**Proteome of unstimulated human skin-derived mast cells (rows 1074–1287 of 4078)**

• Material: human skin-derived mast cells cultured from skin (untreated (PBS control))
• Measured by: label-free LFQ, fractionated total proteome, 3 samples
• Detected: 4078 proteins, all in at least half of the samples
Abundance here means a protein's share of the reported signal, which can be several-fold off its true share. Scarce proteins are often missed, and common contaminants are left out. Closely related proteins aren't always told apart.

gene	name	share (ppm)
GNPDA1	Glucosamine-6-phosphate deaminase 1	110
SAFB	Scaffold attachment factor B1	110
KIF13B	Kinesin-like protein KIF13B	110
GGT1/GGT3P/GGT2P	Glutathione hydrolase 1 proenzyme	110
TPM1	Tropomyosin alpha-1 chain	110
PRKCD	Protein kinase C delta type	110
RPS15	Small ribosomal subunit protein uS19	110
GOLGA4	Golgin subfamily A member 4	110
CEP97	Centrosomal protein of 97 kDa	110
RAB37	Ras-related protein Rab-37	110
TPP2	Tripeptidyl-peptidase 2	110
SUN2	SUN domain-containing protein 2	110
GNG5	Guanine nucleotide-binding protein G(I)/G(S)/G(O) subunit gamma-5	110
CPT2	Carnitine O-palmitoyltransferase 2, mitochondrial	110
BAX	Apoptosis regulator BAX	110
XPNPEP1	Xaa-Pro aminopeptidase 1	110
PTPN1	Tyrosine-protein phosphatase non-receptor type 1	110
RPS15A	Small ribosomal subunit protein uS8	110
PCYOX1	Prenylcysteine oxidase 1	110
SMARCE1	SWI/SNF-related matrix-associated actin-dependent regulator of chromatin subfamily E member 1	110
COMMD3	COMM domain-containing protein 3	110
APOOL	MICOS complex subunit MIC27	110
DDX5	Probable ATP-dependent RNA helicase DDX5	110
DKC1	H/ACA ribonucleoprotein complex subunit DKC1	110
SEC22B	Vesicle-trafficking protein SEC22b	100
TXLNA	Alpha-taxilin	100
GAN	Gigaxonin	100
FAM107B	Protein FAM107B	100
PDHA1	Pyruvate dehydrogenase E1 component subunit alpha, somatic form, mitochondrial	100
FBL	rRNA 2'-O-methyltransferase fibrillarin	100
MARS1	Methionine--tRNA ligase, cytoplasmic	100
MCTS1	Malignant T-cell-amplified sequence 1	100
SLC44A1	Choline transporter-like protein 1	100
TRA2B	Transformer-2 protein homolog beta	100
PRKACB	cAMP-dependent protein kinase catalytic subunit beta	100
GSTP1	Glutathione S-transferase P	100
SARS1	Serine--tRNA ligase, cytoplasmic	100
GMPS	GMP synthase [glutamine-hydrolyzing]	100
PSMB6	Proteasome subunit beta type-6	100
SUCLG1	Succinate--CoA ligase [ADP/GDP-forming] subunit alpha, mitochondrial	100
CNN2	Calponin-2	100
FERMT2	Fermitin family homolog 2	100
STRAP	Serine-threonine kinase receptor-associated protein	100
CCDC25	Coiled-coil domain-containing protein 25	100
SPCS2	Signal peptidase complex subunit 2	100
FYCO1	FYVE and coiled-coil domain-containing protein 1	100
GLYR1	Cytokine-like nuclear factor N-PAC	100
PDCD5	Programmed cell death protein 5	100
PPA1	Inorganic pyrophosphatase	100
CNP	2',3'-cyclic-nucleotide 3'-phosphodiesterase	100
GLS	Glutaminase kidney isoform, mitochondrial	100
SFXN1	Sideroflexin-1	100
EIF2S2	Eukaryotic translation initiation factor 2 subunit 2	100
TRIP11	Thyroid receptor-interacting protein 11	100
G3BP2	Ras GTPase-activating protein-binding protein 2	100
SPART	Spartin	100
EEFSEC	Selenocysteine-specific elongation factor	100
CROCC2	Ciliary rootlet coiled-coil protein 2	100
IDH3A	Isocitrate dehydrogenase [NAD] subunit alpha, mitochondrial	100
SEPTIN8	Septin-8	100
PITRM1	Presequence protease, mitochondrial	99
SBDS	Ribosome maturation protein SBDS	99
LPXN	Leupaxin	99
ECI1	Enoyl-CoA delta isomerase 1, mitochondrial	99
BCLAF1	Bcl-2-associated transcription factor 1	99
PDXDC1	Pyridoxal-dependent decarboxylase domain-containing protein 1	99
PPP4R3A	Serine/threonine-protein phosphatase 4 regulatory subunit 3A	99
PPA2	Inorganic pyrophosphatase 2, mitochondrial	99
CD2AP	CD2-associated protein	99
DGLUCY	D-glutamate cyclase, mitochondrial	98
CTTNBP2	Cortactin-binding protein 2	98
ABHD14B	Putative protein-lysine deacylase ABHD14B	98
PGAM5	Serine/threonine-protein phosphatase PGAM5, mitochondrial	98
SNRPA1	U2 small nuclear ribonucleoprotein A'	98
WDFY1	WD repeat and FYVE domain-containing protein 1	97
PDCD6	Programmed cell death protein 6	97
TWF1	Twinfilin-1	97
COPZ1	Coatomer subunit zeta-1	97
PSMB2	Proteasome subunit beta type-2	97
CPPED1	Serine/threonine-protein phosphatase CPPED1	97
SEC24D	Protein transport protein Sec24D	97
NAP1L4	Nucleosome assembly protein 1-like 4	97
INPP5D	Phosphatidylinositol 3,4,5-trisphosphate 5-phosphatase 1	96
GRHPR	Glyoxylate reductase/hydroxypyruvate reductase	96
SAMM50	Sorting and assembly machinery component 50 homolog	96
PIP4K2A	Phosphatidylinositol 5-phosphate 4-kinase type-2 alpha	96
ITPR2	Inositol 1,4,5-trisphosphate-gated calcium channel ITPR2	96
RPS25	Small ribosomal subunit protein eS25	96
TAOK3	Serine/threonine-protein kinase TAO3	96
STXBP3	Syntaxin-binding protein 3	96
NUDC	Nuclear migration protein nudC	96
ACSL3	Fatty acid CoA ligase Acsl3	96
CUL4A	Cullin-4A	95
NFKB1	Nuclear factor NF-kappa-B p105 subunit	95
GYG1	Glycogenin-1	95
BLVRB	Flavin reductase (NADPH)	95
MBOAT7	Membrane-bound acylglycerophosphatidylinositol O-acyltransferase MBOAT7	95
CD59	CD59 glycoprotein	95
EEF1B2	Elongation factor 1-beta	95
NDUFA10	NADH dehydrogenase [ubiquinone] 1 alpha subcomplex subunit 10, mitochondrial	95
NEDD8	Ubiquitin-like protein NEDD8	95
KCNAB2	Voltage-gated potassium channel subunit beta-2	95
EPB41	Protein 4.1	94
IARS1	Isoleucine--tRNA ligase, cytoplasmic	94
PSMD14	26S proteasome non-ATPase regulatory subunit 14	94
TNIK	TRAF2 and NCK-interacting protein kinase	94
NBEAL2	Neurobeachin-like protein 2	94
EEF1E1	Eukaryotic translation elongation factor 1 epsilon-1	94
FSCN1	Fascin	94
RBM39	RNA-binding protein 39	94
SEPTIN6	Septin-6	94
IDI1	Isopentenyl-diphosphate Delta-isomerase 1	94
GPD2	Glycerol-3-phosphate dehydrogenase, mitochondrial	94
BPNT1	3'(2'),5'-bisphosphate nucleotidase 1	93
SNRNP70	U1 small nuclear ribonucleoprotein 70 kDa	93
COX20	Cytochrome c oxidase assembly protein COX20, mitochondrial	93
SLC2A3/SLC2A14	Solute carrier family 2, facilitated glucose transporter member 3	93
ELMO1	Engulfment and cell motility protein 1	93
PPCS	Phosphopantothenate--cysteine ligase	92
FARSB	Phenylalanine--tRNA ligase beta subunit	92
EXOC3	Exocyst complex component 3	92
S100A13	Protein S100-A13	92
NDRG2	Protein NDRG2	92
TBC1D9B	TBC1 domain family member 9B	92
ALOX5AP	Arachidonate 5-lipoxygenase-activating protein	92
CRKL	Crk-like protein	92
GSTM2	Glutathione S-transferase Mu 2	92
NDUFA8	NADH dehydrogenase [ubiquinone] 1 alpha subcomplex subunit 8	92
CDC5L	Cell division cycle 5-like protein	92
UBLCP1	Ubiquitin-like domain-containing CTD phosphatase 1	92
IFIT1	Antiviral innate immune response effector IFIT1	92
OAT	Ornithine aminotransferase, mitochondrial	92
TBK1	Serine/threonine-protein kinase TBK1	92
PRP4K	Serine/threonine-protein kinase PRP4 homolog	91
PPME1	Protein phosphatase methylesterase 1	91
SYTL2	Synaptotagmin-like protein 2	91
ACIN1	Apoptotic chromatin condensation inducer in the nucleus	91
RPL19	Large ribosomal subunit protein eL19	91
MAGOH	Protein mago nashi homolog	90
PKN1	Serine/threonine-protein kinase N1	90
NDUFS2	NADH dehydrogenase [ubiquinone] iron-sulfur protein 2, mitochondrial	90
HINT2	Adenosine 5'-monophosphoramidase HINT2	90
GLRX3	Glutaredoxin-3	90
CELF2	CUGBP Elav-like family member 2	90
AFG3L2	Mitochondrial inner membrane m-AAA protease component AFG3L2	90
FKBP2	Peptidyl-prolyl cis-trans isomerase FKBP2	90
RPL23	Large ribosomal subunit protein uL14	89
MTCH2	Mitochondrial carrier homolog 2	89
TNPO1	Transportin-1	89
MCU	Calcium uniporter protein, mitochondrial	89
NIPSNAP1	Protein NipSnap homolog 1	89
TMT1A	Thiol S-methyltransferase TMT1A	88
CYP20A1	Cytochrome P450 20A1	88
IKBKB	Inhibitor of nuclear factor kappa-B kinase subunit beta	88
TUBB4A	Tubulin beta-4A chain	88
LMAN1	Protein ERGIC-53	88
DMD	Dystrophin	88
IFI35	Interferon-induced 35 kDa protein	88
TMOD3	Tropomodulin-3	88
CREG1	Protein CREG1	88
NAPG	Gamma-soluble NSF attachment protein	88
DNAI3	Dynein axonemal intermediate chain 3	87
HDAC2	Histone deacetylase 2	87
DNAJB1	DnaJ homolog subfamily B member 1	87
CCDC88B	Coiled-coil domain-containing protein 88B	87
SDHB	Succinate dehydrogenase [ubiquinone] iron-sulfur subunit, mitochondrial	87
UFC1	Ubiquitin-fold modifier-conjugating enzyme 1	87
SART3	Spliceosome associated factor 3, U4/U6 recycling protein	87
OGA	Protein O-GlcNAcase	87
TMED9	Transmembrane emp24 domain-containing protein 9	87
HGS	Hepatocyte growth factor-regulated tyrosine kinase substrate	87
RAPGEF2	Rap guanine nucleotide exchange factor 2	86
GZMB	Granzyme B	86
SMS	Spermine synthase	86
POLR2B	DNA-directed RNA polymerase II subunit RPB2	86
GRIPAP1	GRIP1-associated protein 1	86
PFDN1	Prefoldin subunit 1	86
CD84	SLAM family member 5	85
ATG3	Ubiquitin-like-conjugating enzyme ATG3	85
IFIT3	Interferon-induced protein with tetratricopeptide repeats 3	85
SH3BGRL	Adapter SH3BGRL	85
EIF3D	Eukaryotic translation initiation factor 3 subunit D	85
RPL36	Large ribosomal subunit protein eL36	85
RAI14	Ankycorbin	85
RPL35	Large ribosomal subunit protein uL29	85
MLEC	Malectin	85
AP2A2	AP-2 complex subunit alpha-2	84
RANGAP1	Ran GTPase-activating protein 1	84
FAF2	FAS-associated factor 2	84
FECH	Ferrochelatase, mitochondrial	84
AP2M1	AP-2 complex subunit mu	84
SAP18	Histone deacetylase complex subunit SAP18	84
YKT6	Synaptobrevin homolog YKT6	84
VPS41	Vacuolar protein sorting-associated protein 41 homolog	84
CPNE1	Copine-1	84
TXNDC5	Thioredoxin domain-containing protein 5	83
GTF2F2	General transcription factor IIF subunit 2	83
FN3KRP	Ketosamine-3-kinase	83
CRTC3	CREB-regulated transcription coactivator 3	83
SLC25A20	Mitochondrial carnitine/acylcarnitine carrier protein	83
LEMD2	LEM domain-containing protein 2	83
BOLA2	BolA-like protein 2	83
WASHC4	WASH complex subunit 4	83
SMARCC2	SWI/SNF complex subunit SMARCC2	83
SCYL2	SCY1-like protein 2	83
CHP1	Calcineurin B homologous protein 1	83
SMARCA2	SWI/SNF-related matrix-associated actin-dependent regulator of chromatin subfamily A member 2	83
ADAR	Double-stranded RNA-specific adenosine deaminase	83
CUL1	Cullin-1	83
MICU2	Calcium uptake protein 2, mitochondrial	83
ASL	Argininosuccinate lyase	83
PCNP	PEST proteolytic signal-containing nuclear protein	82
FAM98B	Protein FAM98B	82
NANS	N-acetylneuraminate-9-phosphate synthase	82